== DDX27 (RNA helicase), Sus scrofa ==

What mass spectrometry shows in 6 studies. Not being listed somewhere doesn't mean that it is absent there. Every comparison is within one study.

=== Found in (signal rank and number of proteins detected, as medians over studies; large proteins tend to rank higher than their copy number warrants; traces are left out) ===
- pancreatic ductal organoids; #1900 of 8300 (1 study)
- granulosa cells; #1400 of 3100 (1 study)
- anterior pituitary cells; #2300 of 6400 (1 study)
- IPEC-J2 cells (Sus scrofa with Salmonella enterica); #1300 of 2100 (1 study)
- IPEC-J2 cells; #1300 of 2000 (1 study)
- pancreas; #2800 of 6500 (2 studies, 2500 to 3200)